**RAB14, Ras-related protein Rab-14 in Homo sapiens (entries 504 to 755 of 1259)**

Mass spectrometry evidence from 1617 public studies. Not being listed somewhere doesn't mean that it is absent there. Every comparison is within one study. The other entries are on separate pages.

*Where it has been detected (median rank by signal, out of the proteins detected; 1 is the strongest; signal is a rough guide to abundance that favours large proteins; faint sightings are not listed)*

lung adenocarcinoma cells: #1000 of 7100 (2 studies, 420 to 1600)
brown adipocytes: #670 of 3100 (1 study)
AC16 cells: #980 of 6500 (2 studies, 560 to 1400)
melanoma: #1000 of 7300 (3 studies, 310 to 1100)
ECRF24 cells: #700 of 3300 (1 study)
dental pulp stem cells: #800 of 4400 (1 study)
myoblasts: #630 of 2700 (2 studies, 490 to 770)
CCRF-CEM cells: #740 of 3600 (1 study)
prostate: #620 of 2500 (3 studies, 390 to 640)
SK-N-BE(2) cells (Homo sapiens with Human alphaherpesvirus 3): #920 of 5600 (1 study)
HepAD38 cells: #810 of 4400 (1 study)
OCI-AML3 cells: #810 of 4300 (3 studies, 800 to 880)
muscle-tendon tissue: #670 of 3000 (1 study)
cortical plate: #620 of 2600 (1 study)
MDA-MB-231-LM2 cells: #920 of 5600 (1 study)
NALM-6 cells: #1100 of 8100 (1 study)
Jurkat cells: #920 of 5600 (19 studies, middle half 650 to 960)
transplanted colon organoids: #840 of 4700 (1 study)
iPSC-derived myoblasts: #930 of 5700 (1 study)
embryonic stem cells: #1000 of 7100 (6 studies, 540 to 3200)
PLB-985 cells: #950 of 5900 (1 study)
OCI-AML2 cells: #900 of 5200 (2 studies, 810 to 980)
glomerulus: #500 of 1600 (6 studies, 310 to 720)
1411H cells: #560 of 2100 (1 study)
seminal vesicle: #530 of 1800 (1 study)
cerebellar cortex: #420 of 1100 (2 studies, 400 to 440)
oral squamous cell carcinoma: #840 of 4600 (1 study)
decidua: #540 of 1900 (1 study)
osteosarcoma cells: #1100 of 7100 (1 study)
ACH-3P cells: #640 of 2600 (1 study)
colorectal cancer organoids: #850 of 4600 (4 studies, 410 to 970)
Hs 578T cells: #940 of 5600 (2 studies, 900 to 990)
PL45 cells: #630 of 2500 (1 study)
occipital artery: #820 of 4200 (1 study)
maternal-fetal contact region: #440 of 1200 (1 study)
ChiPS4 cells: #780 of 3900 (1 study)
UPMD2 cells: #710 of 3200 (1 study)
ME-1 cells: #960 of 5800 (1 study)
carotid atherosclerotic plaque: #700 of 3000 (2 studies, 620 to 770)
SUM159PT cells: #940 of 5600 (6 studies, 430 to 1200)
GSC456 glioblastoma stem cells: #1100 of 7000 (1 study)
bone marrow mesenchymal progenitor cells: #750 of 3500 (1 study)
oral squamous cell carcinoma tissue: #520 of 1700 (1 study)
CD8+ T cell clones: #680 of 2800 (1 study)
BJ fibroblasts: #640 of 2500 (1 study)
Ishikawa cells: #930 of 5400 (2 studies, 480 to 1400)
JeKo-1 cells: #950 of 5500 (1 study)
HaCaT cells: #720 of 3200 (8 studies, middle half 390 to 900)
inner limiting membrane: #330 of 670 (1 study)
duodenum: #490 of 1500 (1 study)
SH-SY5Y cells: #1100 of 7300 (14 studies, middle half 860 to 1400)
left atrial appendage: #600 of 2200 (1 study)
RPE1 cells: #790 of 3800 (4 studies, 580 to 950)
dermal microvascular endothelial cells: #1000 of 6700 (2 studies, 930 to 1200)
HAP1 cells: #1100 of 7000 (12 studies, middle half 840 to 1400)
HSB-2 cells: #740 of 3300 (1 study)
vagina (microbial community with Homo sapiens): #290 of 520 (1 study)
kidney tubulointerstitium: #1100 of 6800 (1 study)
HSC-6 cells: #730 of 3200 (1 study)
glioblastoma: #750 of 3400 (8 studies, middle half 660 to 810)
tear fluid: #670 of 2700 (6 studies, 190 to 1400)
ALL-SIL cells: #740 of 3300 (1 study)
SGBS preadipocytes: #660 of 2600 (1 study)
myoblasts (Homo sapiens with Zika virus): #740 of 3300 (1 study)
cultured adipocytes: #1000 of 6000 (1 study)
breast: #620 of 2300 (6 studies, 550 to 880)
PeTa cells: #790 of 3700 (1 study)
A549 cells (Homo sapiens with Influenza B virus): #950 of 5300 (1 study)
tumor-associated macrophages: #890 of 4700 (2 studies, 310 to 1500)
lateral ganglionic eminence: #360 of 770 (1 study)
EGI-1 cells: #990 of 5800 (1 study)
AsPC-1 cells: #830 of 4000 (3 studies, 660 to 970)
fibroblasts (Homo sapiens with human cytomegalovirus): #1100 of 6600 (1 study)
memory T cells: #980 of 5500 (1 study)
subcutaneous adipose tissue: #730 of 3100 (4 studies, 460 to 1100)
SKOV3-IP1 cells: #1000 of 6300 (1 study)
low-grade serous ovarian carcinoma cell lines: #980 of 5500 (1 study)
bone marrow plasma cells: #930 of 4900 (2 studies, 730 to 1100)
H1299 cells: #1100 of 7300 (3 studies, 1100 to 1300)
JSQ-3 cells: #760 of 3300 (1 study)
prefrontal cortex: #540 of 1600 (3 studies, 530 to 660)
SiHa cells (Homo sapiens with Human papillomavirus type 16): #830 of 3900 (1 study)
ACHN cells: #780 of 3400 (1 study)
HEK293T cells: #960 of 5300 (46 studies, middle half 750 to 1200)
colon submucosa/wall: #730 of 3000 (1 study)
MCF10A cells: #780 of 3400 (11 studies, middle half 550 to 860)
appendix: #600 of 2000 (1 study)
adipose-derived stem cells: #740 of 3100 (1 study)
RPTEC/TERT1 cells: #770 of 3300 (2 studies, 710 to 830)
bone marrow stromal cells: #710 of 2800 (2 studies, 370 to 1100)
Tig120 fibroblasts: #790 of 3500 (1 study)
testis: #840 of 3900 (2 studies, 670 to 1000)
metastatic tumor: #610 of 2100 (1 study)
brain endothelial cells: #1200 of 8500 (1 study)
HFF cells infected with parasites (Toxoplasma gondii with Homo sapiens): #850 of 4000 (1 study)
gingival fibroblasts (Homo sapiens with Human alphaherpesvirus 1): #970 of 5200 (1 study)
coronary artery endothelial cells: #840 of 3900 (4 studies, 550 to 2700)
gingival crevicular fluid (Homo sapiens with microbial community): #670 of 2500 (1 study)
cardiac endothelial cells: #1200 of 8400 (1 study)
podocytes: #700 of 2700 (2 studies, 660 to 730)
BeWo b30 cells: #860 of 4000 (1 study)
U2OS cells: #940 of 4800 (20 studies, middle half 710 to 1100)
MDA-MB-415 cells: #860 of 4000 (1 study)
naive T cells: #1000 of 5400 (1 study)
A549-hACE2 cells (Homo sapiens with Severe acute respiratory syndrome coronavirus 2): #1100 of 6700 (1 study)
MEL202 R625G-DEG cells: #1200 of 7900 (1 study)
trophectoderm-like cells: #1300 of 8600 (1 study)
NCI-H23 cells: #1000 of 5400 (2 studies, 560 to 1400)
nasal mucosa: #860 of 4000 (1 study)
COR-L24 cells: #1300 of 8500 (1 study)
bronchial epithelial cells: #830 of 3700 (3 studies, 690 to 1000)
gastric tumor tissue: #530 of 1500 (1 study)
coronary artery smooth muscle cells: #820 of 3600 (2 studies, 730 to 920)
heart: #810 of 3500 (4 studies, 650 to 1000)
K562 cells: #1100 of 5900 (24 studies, middle half 810 to 1200)
NT2 cells: #1100 of 6100 (2 studies)
D283 Med cells: #1300 of 9600 (1 study)
synovial fibroblasts: #880 of 4100 (2 studies, 720 to 1000)
HD-MB03 cells: #910 of 4300 (2 studies, 410 to 1400)
KURAMOCHI cells: #980 of 5100 (1 study)
thrombus: #580 of 1800 (2 studies, 400 to 760)
vestibular schwannoma: #320 of 530 (1 study)
pleura: #1000 of 5500 (1 study)
A549-hACE2 cells: #1100 of 6700 (1 study)
proximal colon: #550 of 1600 (1 study)
BEAS-2B cells: #700 of 2500 (3 studies, 460 to 930)
brain microvascular endothelial cells: #970 of 4900 (5 studies, 560 to 1200)
intestinal epithelial cell monolayers: #1000 of 5500 (1 study)
pancreatic stellate cells: #910 of 4200 (1 study)
H226 cells: #790 of 3100 (1 study)
SCaBER cells: #1000 of 5400 (1 study)
HEL cells: #1000 of 5500 (1 study)
blastocyst: #1100 of 5800 (1 study)
CD3+ T cells: #780 of 3100 (1 study)
EBC-1 cells: #1000 of 5000 (2 studies, 900 to 1100)
medial ganglionic eminence: #390 of 760 (1 study)
dorsal subventricular zone: #390 of 770 (1 study)
astrocytes: #900 of 4000 (3 studies, 660 to 1200)
liver endothelial cells: #1300 of 8400 (1 study)
SIG-M5 cells: #1100 of 5800 (1 study)
SQ20B cells: #810 of 3200 (1 study)
intrahepatic cholangiocarcinoma cell lines: #730 of 2700 (1 study)
mature scar: #540 of 1400 (1 study)
foreskin fibroblasts: #780 of 3000 (3 studies, 710 to 1000)
HK-2 cells: #970 of 4600 (2 studies, 500 to 1400)
Flp-In 293 cells: #1300 of 7700 (1 study)
NIH:OVCAR-3 cells: #1000 of 4900 (1 study)
H1944 cells: #740 of 2700 (1 study)
NBL-S cells: #890 of 3900 (1 study)
iPSC-derived podocytes: #840 of 3400 (1 study)
saliva: #430 of 910 (2 studies, 280 to 580)
temporal artery: #940 of 4200 (1 study)
interventricular septum: #1100 of 5400 (1 study)
trigeminal ganglion: #690 of 2300 (1 study)
lung endothelial cells: #1300 of 8500 (1 study)
OPM-2 cells: #1300 of 8100 (1 study)
adrenal medulla: #720 of 2400 (1 study)
distal colon: #580 of 1600 (1 study)
IGROV1 cells: #1100 of 5200 (1 study)
Purkinje cells: #860 of 3400 (1 study)
Capan-2 cells: #720 of 2400 (3 studies, 320 to 800)
SUIT-2.028 cells: #620 of 1700 (1 study)
intracellular in epithelial cells (Pseudomonas aeruginosa with Homo sapiens): #960 of 4200 (1 study)
triple-negative breast cancer cells: #710 of 2300 (1 study)
pluripotent stem cells: #1100 of 5600 (1 study)
terminal ileum: #580 of 1500 (1 study)
neuroblastoma cells: #590 of 1600 (3 studies, 420 to 910)
HaCaT cells (Homo sapiens with Human alphaherpesvirus 1): #1100 of 5800 (1 study)
Huh7 cells (Homo sapiens with Zika virus): #630 of 1800 (1 study)
HK-2 cells (Homo sapiens with Severe acute respiratory syndrome coronavirus 2): #980 of 4300 (1 study)
KARPAS-45 cells: #860 of 3400 (1 study)
HFFF-TERT fibroblasts (Homo sapiens with Vaccinia virus): #1200 of 6900 (2 studies, 950 to 1500)
HEK293 Flp-In cells: #1400 of 8400 (1 study)
nasal secretions: #560 of 1400 (1 study)
NCI-H2030 cells: #1100 of 5600 (2 studies, 1000 to 1200)
HFFF2 cells: #1200 of 6700 (1 study)
1BR3-hTERT cells: #1300 of 7400 (1 study)
WI-38 cells: #760 of 2500 (1 study)
HMC3 cells: #1400 of 8100 (2 studies, 850 to 1900)
pancreas: #900 of 3600 (6 studies, 640 to 2800)
induced pluripotent stem cells: #1300 of 7000 (20 studies, middle half 1100 to 1600)
IMR-32 cells: #850 of 3200 (1 study)
ileum: #900 of 3500 (1 study)
left atrium: #1100 of 5300 (1 study)
iPSC-derived retinal pigment epithelium: #1300 of 7600 (1 study)
OMM2.5 cells: #880 of 3400 (1 study)
liver microtissues: #550 of 1300 (1 study)
colorectal tumor: #970 of 4000 (5 studies, 560 to 1100)
breast lobules: #460 of 900 (1 study)
NCI-H838 cells: #860 of 3100 (1 study)
patient-derived glioblastoma cells: #980 of 4100 (1 study)
lung airway cells: #590 of 1500 (1 study)
metastatic pancreatic ductal adenocarcinoma tumor: #1300 of 7000 (1 study)
UM-UC-3 cells: #990 of 4100 (2 studies, 860 to 1100)
HLE-B3 cells: #1000 of 4600 (1 study)
ES-2 cells: #1100 of 4800 (1 study)
epidermis of skin equivalent: #940 of 3700 (1 study)
middle temporal gyrus: #880 of 3200 (1 study)
kidney endothelial cells: #1400 of 8500 (1 study)
regulatory T cells: #860 of 3100 (1 study)
amygdala: #640 of 1700 (1 study)
blood outgrowth endothelial cells: #1400 of 8300 (1 study)
sensorimotor cortex: #890 of 3200 (1 study)
ascending colon: #740 of 2300 (1 study)
H1688 cells: #730 of 2200 (1 study)
LS174T cells: #1100 of 4700 (2 studies)
bone marrow reticulocytes: #660 of 1700 (1 study)
giant cell tumor of bone cells: #1300 of 7000 (1 study)
cardiac organoids: #1100 of 5200 (2 studies, 640 to 1600)
ocular surface: #630 of 1600 (1 study)
SNU-387 cells: #1300 of 6300 (2 studies, 770 to 1700)
HFFF-TERT fibroblasts: #1300 of 6900 (2 studies, 1000 to 1600)
conventional CD4+ T cells: #870 of 3000 (1 study)
stem cell-derived cardiomyocyte aggregates: #1000 of 4000 (1 study)
gingiva: #600 of 1400 (1 study)
HFFF-TERT fibroblasts (Homo sapiens with Human betaherpesvirus 5): #1300 of 7000 (2 studies, 940 to 1700)
SNU-C5 cells (Homo sapiens with Escherichia coli): #1500 of 9100 (1 study)
mammary epithelial and breast cancer cell lines: #1000 of 4300 (1 study)
alveolar type 2 epithelial cells: #820 of 2600 (1 study)
sputum: #750 of 2200 (2 studies, 680 to 830)
SK-HEP-1 cells: #970 of 3600 (1 study)
tumor interstitial fluid: #770 of 2200 (1 study)
2-cell embryo: #1300 of 6100 (1 study)
BT12 cells: #780 of 2400 (1 study)
Caki-1 cells: #850 of 2800 (2 studies, 830 to 880)
melanoma tumor: #840 of 2700 (1 study)
ventricular zone: #820 of 2600 (1 study)
HPAC cells: #800 of 2400 (3 studies, 640 to 820)
NCH82 cells: #830 of 2600 (1 study)
PL-21 cells: #1200 of 5700 (1 study)
Burkitt lymphoma tumor: #1100 of 4900 (1 study)
right ventricle myocardium: #840 of 2600 (1 study)
spleen: #940 of 3200 (1 study)
saliva (microbial community with Homo sapiens): #560 of 1100 (1 study)
AC16 cells (Homo sapiens with Severe acute respiratory syndrome coronavirus 2): #1100 of 4400 (1 study)
OCI cells: #890 of 2900 (1 study)
HFF-1 cells (Homo sapiens with Monkeypox virus): #920 of 3000 (1 study)
MOLT-4 cells: #1200 of 5600 (2 studies, 1200 to 1300)
SeAx cells: #990 of 3500 (1 study)
SNU-C5 cells: #1500 of 8000 (1 study)
HPB-ALL cells: #960 of 3200 (1 study)
iPSC-derived cardiomyocyte differentiation culture: #1100 of 4400 (1 study)
P12-ICHIKAWA cells: #980 of 3300 (1 study)
left ventricle: #1200 of 5000 (5 studies, 950 to 1700)
skin dermal-epidermal junction: #520 of 920 (1 study)
CD8+ T cells: #830 of 2400 (4 studies, 460 to 960)
SF188 cells: #900 of 2800 (1 study)
upper respiratory tract swabs (Homo sapiens with Severe acute respiratory syndrome coronavirus 2): #600 of 1200 (1 study)
tear fluid and conjunctival cells: #570 of 1100 (1 study)
NT2-D1 cells: #1200 of 4800 (1 study)
SW1990 cells: #1400 of 7000 (1 study)
lentoid bodies: #1600 of 8700 (1 study)